== Aedes aegypti Lamin (5578090) ==

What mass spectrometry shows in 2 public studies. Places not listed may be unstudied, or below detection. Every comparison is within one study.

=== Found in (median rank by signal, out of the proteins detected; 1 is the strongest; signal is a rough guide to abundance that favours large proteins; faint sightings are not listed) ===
- Aag-2 cells: #20 of 1400 (1 study)
- Aag-2 cells (Aedes aegypti with Chikungunya virus): #20 of 1300 (1 study)
- testis (Aedes aegypti with Wolbachia pipientis): #170 of 2400 (1 study)

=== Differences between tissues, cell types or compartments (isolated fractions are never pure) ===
- early embryo vs testis [Aedes aegypti]: quantified only in testis (n=3)